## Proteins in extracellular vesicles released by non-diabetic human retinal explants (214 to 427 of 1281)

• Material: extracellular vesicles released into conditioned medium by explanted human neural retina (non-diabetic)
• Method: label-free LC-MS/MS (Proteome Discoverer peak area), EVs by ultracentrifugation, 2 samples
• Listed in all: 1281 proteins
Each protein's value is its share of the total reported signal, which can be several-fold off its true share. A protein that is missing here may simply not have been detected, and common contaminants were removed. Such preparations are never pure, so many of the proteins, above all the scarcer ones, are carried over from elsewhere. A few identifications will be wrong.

NONO (Non-POU domain-containing octamer-binding protein): 480 ppm, annotated in: nucleus and nucleolus; SRSF2 (Serine/arginine-rich-splicing factor 2): 480 ppm; MATR3 (Matrin-3): 480 ppm, annotated in: nucleus; ILF2 (Interleukin enhancer-binding factor 2): 470 ppm; NPEPPS (Puromycin-sensitive aminopeptidase): 470 ppm; RPS3 (Small ribosomal subunit protein uS3): 470 ppm, annotated in: cytoplasm and nucleus; SEPT8 (Septin-8): 470 ppm; DNM3 (Dynamin-3): 450 ppm; PFKP (ATP-dependent 6-phosphofructokinase, platelet type): 450 ppm, annotated in: cytoplasm; SEPT11 (Septin 11, isoform CRA_b): 450 ppm; ATP1A3 (Sodium/potassium-transporting ATPase subunit alpha-3): 450 ppm, annotated in: cell membrane; SUB1 (Activated RNA polymerase II transcriptional coactivator p15): 440 ppm, annotated in: nucleus; HNRNPL (Heterogeneous nuclear ribonucleoprotein L): 440 ppm, annotated in: nucleus and nucleoplasm; CAPZA1 (F-actin-capping protein subunit alpha-1): 430 ppm, annotated in: cytoplasm and cytoskeleton; KHDRBS3 (KH domain-containing, RNA-binding, signal transduction-associated protein 3): 430 ppm, annotated in: nucleus; BUB3 (Mitotic checkpoint protein BUB3): 430 ppm, annotated in: nucleus and chromosome; RPS8 (Small ribosomal subunit protein eS8): 430 ppm, annotated in: cytoplasm and membrane; RAB12 (Ras-related protein Rab-12): 420 ppm, annotated in: recycling endosome membrane and lysosome; RPS4X (Small ribosomal subunit protein eS4, X isoform): 420 ppm, annotated in: cytoplasm and nucleus; NPM1 (Nucleophosmin): 420 ppm, annotated in: nucleus and nucleolus; PURA (Transcriptional activator protein Pur-alpha): 420 ppm, annotated in: nucleus; ERH (Enhancer of rudimentary homolog): 420 ppm, annotated in: nucleus; SYNJ1 (Synaptojanin-1): 410 ppm; PEBP1 (Phosphatidylethanolamine-binding protein 1): 410 ppm, annotated in: cytoplasm; TKT (Transketolase): 410 ppm; EPB41L3 (Band 4.1-like protein 3): 410 ppm.
G6PD (Glucose-6-phosphate 1-dehydrogenase): 400 ppm, annotated in: cytoplasm and cytosol; HMGB2 (High mobility group protein B2): 400 ppm, annotated in: nucleus and chromosome; PRMT1 (Protein arginine N-methyltransferase 1): 400 ppm; PTGES3 (Prostaglandin E synthase 3): 400 ppm, annotated in: cytoplasm; GSTM5 (Glutathione S-transferase Mu 5): 400 ppm, annotated in: cytoplasm; NAP1L4 (Nucleosome assembly protein 1-like 4): 400 ppm, annotated in: nucleus and cytoplasm; PPP2R1A (Serine/threonine-protein phosphatase 2A 65 kDa regulatory subunit A alpha isoform): 400 ppm, annotated in: cytoplasm and nucleus; SRSF5 (Serine/arginine-rich splicing factor 5): 400 ppm, annotated in: nucleus; PFKM (ATP-dependent 6-phosphofructokinase, muscle type): 390 ppm, annotated in: cytoplasm; CBR1 (Carbonyl reductase [NADPH] 1): 390 ppm, annotated in: cytoplasm; HNRNPH2 (Heterogeneous nuclear ribonucleoprotein H2): 380 ppm, annotated in: nucleus and nucleoplasm; ATP6V1H (V-type proton ATPase subunit H): 380 ppm, annotated in: cytoplasmic vesicle and clathrin-coated vesicle membrane; NAP1L1 (Nucleosome assembly protein 1-like 1): 380 ppm; HNRNPF (Heterogeneous nuclear ribonucleoprotein F): 380 ppm, annotated in: nucleus and nucleoplasm; ATP1A2 (ATPase, Na+/K+ transporting, alpha 2 (+) polypeptide): 380 ppm; NSF (Vesicle-fusing ATPase): 370 ppm; PRKAR2A (cAMP-dependent protein kinase type II-alpha regulatory subunit): 370 ppm, annotated in: cytoplasm and cell membrane; HNRNPDL (Heterogeneous nuclear ribonucleoprotein D-like): 370 ppm; F10 (Coagulation factor X): 370 ppm, annotated in: secreted; RAB3A (Ras-related protein Rab-3A): 360 ppm, annotated in: cytoplasm and cytosol; AP1B1 (AP-1 complex subunit beta-1): 360 ppm, annotated in: Golgi and cytoplasmic vesicle; AGL (Glycogen debranching enzyme): 360 ppm, annotated in: cytoplasm; RAB10 (Ras-related protein Rab-10): 350 ppm, annotated in: cytoplasmic vesicle membrane and Golgi; RAB35 (Ras-related protein Rab-35): 350 ppm; RAB8A (Ras-related protein Rab-8A): 350 ppm, annotated in: cell membrane and Golgi; GSTM4 (Glutathione S-transferase Mu 4): 350 ppm.
GSTM1 (Glutathione S-transferase Mu 1): 350 ppm, annotated in: cytoplasm; HNRNPA2B1 (Heterogeneous nuclear ribonucleoproteins A2/B1): 350 ppm, annotated in: nucleus and nucleoplasm; AP2B1 (AP-2 complex subunit beta): 350 ppm, annotated in: cell membrane and membrane; DARS1 (Aspartate--tRNA ligase, cytoplasmic): 350 ppm, annotated in: cytoplasm and cytosol; ATP6V1B1 (V-type proton ATPase subunit B, kidney isoform): 340 ppm; ACLY (ATP-citrate synthase): 340 ppm, annotated in: cytoplasm and cytosol; MAPRE2 (Microtubule-associated protein RP/EB family member 2): 340 ppm, annotated in: cytoplasm and cytoskeleton; HSP90B1 (Endoplasmin): 340 ppm, annotated in: endoplasmic reticulum and sarcoplasmic reticulum lumen; PPP1CB (Serine/threonine-protein phosphatase PP1-beta catalytic subunit): 340 ppm, annotated in: cytoplasm and nucleus; UBE2M (NEDD8-conjugating enzyme Ubc12): 330 ppm; PAFAH1B1 (Platelet-activating factor acetylhydrolase IB subunit beta): 330 ppm, annotated in: cytoplasm and cytoskeleton; EIF4A3 (Eukaryotic initiation factor 4A-III): 330 ppm, annotated in: nucleus and cytoplasm; RAB6B (Ras-related protein Rab-6B): 330 ppm, annotated in: Golgi and endoplasmic reticulum; DDB1 (DNA damage-binding protein 1): 330 ppm, annotated in: cytoplasm and nucleus; TAGLN2 (Transgelin-2): 330 ppm; APOM (Apolipoprotein M): 330 ppm; NME1 (Nucleoside diphosphate kinase A): 330 ppm, annotated in: cytoplasm and nucleus; PGM1 (Phosphoglucomutase-1): 320 ppm, annotated in: cytoplasm; RBP3 (Retinol-binding protein 3): 320 ppm, annotated in: secreted and extracellular space; SNRPE (Small nuclear ribonucleoprotein E): 320 ppm, annotated in: cytoplasm and cytosol; ANP32E (Acidic leucine-rich nuclear phosphoprotein 32 family member E): 320 ppm, annotated in: cytoplasm and nucleus; SCRN1 (Secernin-1): 310 ppm, annotated in: cytoplasm; ACTR3 (Actin-related protein 3): 310 ppm, annotated in: cytoplasm and cytoskeleton; SF3B1 (Splicing factor 3B subunit 1): 310 ppm, annotated in: nucleus; HDGFL3 (Hepatoma-derived growth factor-related protein 3): 310 ppm, annotated in: nucleus; HINT1 (Adenosine 5'-monophosphoramidase HINT1): 310 ppm, annotated in: cytoplasm and nucleus.
FARSB (Phenylalanine--tRNA ligase beta subunit): 300 ppm, annotated in: cytoplasm; PFN2 (Profilin): 300 ppm; CD9 (CD9 antigen): 300 ppm; DYNC1H1 (Cytoplasmic dynein 1 heavy chain 1): 300 ppm, annotated in: cytoplasm and cytoskeleton; SYNCRIP (Heterogeneous nuclear ribonucleoprotein Q): 300 ppm, annotated in: cytoplasm and microsome; ATP6V1D (V-type proton ATPase subunit D): 300 ppm, annotated in: membrane and cytoplasmic vesicle; DHX15 (ATP-dependent RNA helicase DHX15): 290 ppm, annotated in: nucleus and nucleolus; RPLP2 (Large ribosomal subunit protein P2): 290 ppm; GPX3 (Glutathione peroxidase): 290 ppm; PFN1 (Profilin-1): 290 ppm, annotated in: cytoplasm and cytoskeleton; ILF3 (Interleukin enhancer-binding factor 3): 290 ppm, annotated in: nucleus and nucleolus; PCBP2 (Poly(rC)-binding protein 2): 280 ppm; NME1-NME2 (Nucleoside diphosphate kinase): 280 ppm; HSPH1 (Heat shock protein 105 kDa): 280 ppm, annotated in: cytoplasm; RPS18 (Small ribosomal subunit protein uS13): 280 ppm, annotated in: cytoplasm; SERPINF1 (Pigment epithelium-derived factor): 280 ppm, annotated in: secreted and melanosome; CALM1 (Calmodulin): 280 ppm; HNRNPM (Heterogeneous nuclear ribonucleoprotein M): 280 ppm, annotated in: nucleus and nucleolus; ADH5 (Alcohol dehydrogenase class-3): 280 ppm, annotated in: cytoplasm; SARS1 (Serine--tRNA ligase, cytoplasmic): 280 ppm, annotated in: cytoplasm and nucleus; MAPRE3 (Microtubule-associated protein RP/EB family member 3): 280 ppm, annotated in: cytoplasm and cytoskeleton; PARP1 (Poly [ADP-ribose] polymerase 1): 280 ppm, annotated in: chromosome and nucleus; NARS1 (Asparagine--tRNA ligase, cytoplasmic): 280 ppm, annotated in: cytoplasm; PPA2 (Inorganic pyrophosphatase 2, mitochondrial): 270 ppm, annotated in: mitochondrion; IDH1 (Isocitrate dehydrogenase [NADP] cytoplasmic): 270 ppm, annotated in: cytoplasm and cytosol; FAM98B (Protein FAM98B): 270 ppm, annotated in: nucleus and cytoplasm.
SEPTIN2 (Septin-2): 270 ppm, annotated in: cytoplasm and cytoskeleton; RPL3 (Large ribosomal subunit protein uL3): 270 ppm, annotated in: nucleus and nucleolus; RAB1A (Ras-related protein Rab-1A): 270 ppm, annotated in: Golgi and endoplasmic reticulum; AP2A2 (AP-2 complex subunit alpha-2): 270 ppm, annotated in: cell membrane and membrane; HKDC1 (Hexokinase HKDC1): 270 ppm, annotated in: cytoplasm and mitochondrion; TLN1 (Talin-1): 270 ppm, annotated in: cell projection and ruffle membrane; GPM6A (Neuronal membrane glycoprotein M6-a): 270 ppm, annotated in: cell membrane and cell projection; PRKAR2B (cAMP-dependent protein kinase type II-beta regulatory subunit): 270 ppm, annotated in: cytoplasm and cell membrane; PREP (Prolyl endopeptidase): 270 ppm, annotated in: cytoplasm; SRP14 (Signal recognition particle 14 kDa protein): 270 ppm, annotated in: cytoplasm; PFKL (ATP-dependent 6-phosphofructokinase, liver type): 270 ppm, annotated in: cytoplasm; RPS11 (Small ribosomal subunit protein uS17): 270 ppm, annotated in: cytoplasm and nucleus; RAB1B (Ras-related protein Rab-1B): 270 ppm, annotated in: cytoplasm and membrane; EFTUD2 (116 kDa U5 small nuclear ribonucleoprotein component): 260 ppm, annotated in: nucleus; HNRNPA1 (Heterogeneous nuclear ribonucleoprotein A1): 260 ppm; ARF4 (ADP-ribosylation factor 4): 260 ppm, annotated in: Golgi and membrane; ARF5 (ADP-ribosylation factor 5): 260 ppm, annotated in: Golgi and cytoplasm; FARSA (Phenylalanine--tRNA ligase alpha subunit): 260 ppm, annotated in: cytoplasm; RPL7A (Large ribosomal subunit protein eL8): 260 ppm, annotated in: cytoplasm; KARS1 (Lysine--tRNA ligase): 260 ppm, annotated in: cytoplasm and cytosol; STRBP (Spermatid perinuclear RNA-binding protein): 260 ppm, annotated in: cytoplasm; AKR1A1 (Aldo-keto reductase family 1 member A1): 260 ppm, annotated in: cytoplasm and cytosol; HNRNPA3 (Heterogeneous nuclear ribonucleoprotein A3): 260 ppm, annotated in: nucleus; EIF3L (Eukaryotic translation initiation factor 3 subunit L): 260 ppm, annotated in: cytoplasm; CBR3 (Carbonyl reductase [NADPH] 3): 250 ppm, annotated in: cytoplasm; DHRS11 (Dehydrogenase/reductase SDR family member 11): 250 ppm, annotated in: secreted.
RPL15 (Large ribosomal subunit protein eL15): 250 ppm, annotated in: cytoplasm; GSN (Gelsolin): 250 ppm; EPRS1 (Bifunctional glutamate/proline--tRNA ligase): 250 ppm, annotated in: cytoplasm and cytosol; HK1 (Hexokinase-1): 250 ppm, annotated in: mitochondrion and cytoplasm; AP2A1 (AP-2 complex subunit alpha-1): 250 ppm, annotated in: cell membrane and membrane; RPS4Y1 (Small ribosomal subunit protein eS4, Y isoform 1): 240 ppm; EIF3A (Eukaryotic translation initiation factor 3 subunit A): 240 ppm, annotated in: cytoplasm; AP2M1 (AP-2 complex subunit mu): 240 ppm; PDCD6IP (Programmed cell death 6-interacting protein): 240 ppm, annotated in: cytoplasm and cytosol; RPS9 (Small ribosomal subunit protein uS4): 240 ppm, annotated in: cytoplasm and nucleus; RPL21 (Large ribosomal subunit protein eL21): 240 ppm, annotated in: cytoplasm and cytosol; SCLY (Selenocysteine lyase): 240 ppm, annotated in: cytoplasm and cytosol; SNRPD1 (Small nuclear ribonucleoprotein Sm D1): 240 ppm, annotated in: cytoplasm and cytosol; SRSF4 (Serine/arginine-rich splicing factor 4): 240 ppm, annotated in: nucleus; SRSF6 (Serine/arginine-rich splicing factor 6): 240 ppm, annotated in: nucleus; PDE6B (Rod cGMP-specific 3',5'-cyclic phosphodiesterase subunit beta): 240 ppm, annotated in: membrane and cell projection; PDE6A (Rod cGMP-specific 3',5'-cyclic phosphodiesterase subunit alpha): 240 ppm, annotated in: cell membrane and cell projection; SFPQ (Splicing factor, proline- and glutamine-rich): 240 ppm, annotated in: nucleus and cytoplasm; CA2 (Carbonic anhydrase 2): 240 ppm, annotated in: cytoplasm and cell membrane; AARS1 (Alanine--tRNA ligase, cytoplasmic): 230 ppm, annotated in: cytoplasm and nucleus; GLUL (Glutamine synthetase): 230 ppm, annotated in: cytoplasm and cytosol; RPS3A (Small ribosomal subunit protein eS1): 230 ppm, annotated in: cytoplasm and nucleus; HMGB3 (High mobility group protein B3): 230 ppm; AKR7A3 (Aldo-keto reductase family 7 member A3): 230 ppm, annotated in: cytoplasm; FSCN1 (Fascin): 230 ppm, annotated in: cytoplasm and cytosol; SNRPD3 (Small nuclear ribonucleoprotein Sm D3): 230 ppm, annotated in: cytoplasm and cytosol.
HNRNPAB (Heterogeneous nuclear ribonucleoprotein A/B): 220 ppm; RBBP4 (Histone-binding protein RBBP4): 220 ppm, annotated in: nucleus and chromosome; RPL18 (Large ribosomal subunit protein eL18): 220 ppm, annotated in: cytoplasm and cytosol; ACO1 (Cytoplasmic aconitate hydratase): 220 ppm, annotated in: cytoplasm and cytosol; GYG1 (Glycogenin-1): 220 ppm, annotated in: cytoplasm and nucleus; GARS1 (Glycine--tRNA ligase): 220 ppm, annotated in: cytoplasm and cell projection; ACOT7 (Cytosolic acyl coenzyme A thioester hydrolase): 220 ppm, annotated in: cytoplasm and cytosol; PRPS2 (Ribose-phosphate pyrophosphokinase 2): 220 ppm; SV2B (Synaptic vesicle glycoprotein 2B): 220 ppm, annotated in: cytoplasmic vesicle and secretory vesicle; FKBP4 (Peptidyl-prolyl cis-trans isomerase FKBP4): 210 ppm, annotated in: cytoplasm and cytosol; EPHX2 (Bifunctional epoxide hydrolase 2): 210 ppm, annotated in: cytoplasm and peroxisome; CAP1 (Adenylyl cyclase-associated protein 1): 210 ppm, annotated in: cell membrane; CFL2 (Cofilin-2): 210 ppm, annotated in: nucleus and cytoplasm; RAB14 (Ras-related protein Rab-14): 210 ppm, annotated in: recycling endosome and early endosome membrane; AHCYL2 (Adenosylhomocysteinase 3): 210 ppm, annotated in: cytoplasm and microsome; CSNK2B (Casein kinase II subunit beta): 200 ppm, annotated in: nucleus; SYT1 (Synaptotagmin-1): 200 ppm, annotated in: cytoplasmic vesicle and secretory vesicle membrane; SNRPD2 (Small nuclear ribonucleoprotein Sm D2): 200 ppm, annotated in: cytoplasm and cytosol; MAP1A (MAP1 light chain LC2): 200 ppm; NIT2 (Omega-amidase NIT2): 200 ppm, annotated in: cytoplasm; CNRIP1 (CB1 cannabinoid receptor-interacting protein 1): 200 ppm; RTRAF (RNA transcription, translation and transport factor protein): 200 ppm, annotated in: nucleus and cytoplasm; HSPA4L (Heat shock 70 kDa protein 4L): 200 ppm, annotated in: cytoplasm and nucleus; RPS20 (Small ribosomal subunit protein uS10): 200 ppm, annotated in: cytoplasm; SH3GL2 (Endophilin-A1): 200 ppm, annotated in: cytoplasm and membrane; CTSD (Cathepsin D): 200 ppm, annotated in: lysosome and melanosome.
FBLN1 (Fibulin 1): 200 ppm; ACTR2 (Actin-related protein 2): 200 ppm, annotated in: cytoplasm and cytoskeleton; CMAS (N-acylneuraminate cytidylyltransferase): 190 ppm, annotated in: nucleus; AKR1C3 (Aldo-keto reductase family 1 member C3): 190 ppm; FEN1 (Flap endonuclease 1): 190 ppm, annotated in: nucleus and nucleolus; TLN2 (Talin-2): 190 ppm, annotated in: cytoplasm and cell junction; SF3B3 (Splicing factor 3B subunit 3): 190 ppm, annotated in: nucleus; AHCYL1 (S-adenosylhomocysteine hydrolase-like protein 1): 190 ppm, annotated in: endoplasmic reticulum and cytoplasm; RPS6 (Small ribosomal subunit protein eS6): 190 ppm, annotated in: cytoplasm and nucleus; ANXA5 (Annexin A5): 190 ppm; RAB6A (Ras-related protein Rab-6A): 190 ppm, annotated in: Golgi and cytoplasmic vesicle; RO60 (RNA-binding protein RO60): 190 ppm, annotated in: cytoplasm; EIF2S3 (Eukaryotic translation initiation factor 2 subunit 3): 190 ppm, annotated in: cytoplasm and cytosol; NAPB (Beta-soluble NSF attachment protein): 190 ppm, annotated in: membrane; DDX6 (Probable ATP-dependent RNA helicase DDX6): 180 ppm, annotated in: cytoplasm and p-body; RBBP7 (Histone-binding protein RBBP7): 180 ppm; USP7 (Ubiquitin carboxyl-terminal hydrolase 7): 180 ppm, annotated in: nucleus and cytoplasm; RPL27A (60S ribosomal protein L27a): 180 ppm; CADPS (Calcium-dependent secretion activator 1): 180 ppm, annotated in: synapse and cytoplasmic vesicle; ELOB (Elongin-B): 180 ppm, annotated in: nucleus; GLO1 (Lactoylglutathione lyase): 180 ppm; RPL14 (Large ribosomal subunit protein eL14): 180 ppm, annotated in: cytoplasm; RPS5 (40S ribosomal protein S5): 180 ppm; LSM2 (U6 snRNA-associated Sm-like protein LSm2): 180 ppm, annotated in: nucleus; IGLL5 (Immunoglobulin lambda-like polypeptide 5): 180 ppm, annotated in: secreted; COPS4 (COP9 signalosome complex subunit 4): 180 ppm, annotated in: cytoplasm and nucleus.
RPL7 (Large ribosomal subunit protein uL30): 180 ppm, annotated in: cytoplasm; NUDT21 (Cleavage and polyadenylation-specificity factor subunit 5): 180 ppm; HNRNPUL2-BSCL2 (Heterogeneous nuclear ribonucleoprotein U-like protein 2): 180 ppm; FASN (Fatty acid synthase): 180 ppm, annotated in: cytoplasm and melanosome; SOD1 (Superoxide dismutase [Cu-Zn]): 180 ppm, annotated in: cytoplasm and nucleus; H3BN98 (40S ribosomal protein S15a): 170 ppm.